== Staphylococcus aureus Oxidoreductase, aldo/keto reductase family (SAUSA300_1728) ==

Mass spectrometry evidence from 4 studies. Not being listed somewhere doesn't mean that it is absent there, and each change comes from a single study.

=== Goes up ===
* 6 h vs 3 h of growth — cells of Staphylococcus aureus USA300 LAC grown in TSB — 1.9× (n=4)
* 16 h vs 3 h of growth — cells of Staphylococcus aureus USA300 LAC grown in TSB — 3.6× (n=4)
* cefazolin (16 µg/mL) vs untreated — Staphylococcus aureus USA300 JE2 cultures in BHI broth — 4.8× (n=3)

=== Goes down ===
* 500 µM 2,2-dipyridyl (6 h) vs untreated — Staphylococcus aureus USA300 LAC wild-type cells grown in TSB — 1.6× (n=3)
* 6 µM L15 (5 h) vs DMSO — Staphylococcus aureus USA300 Lac (JE2) cells — 1.5× (n=4)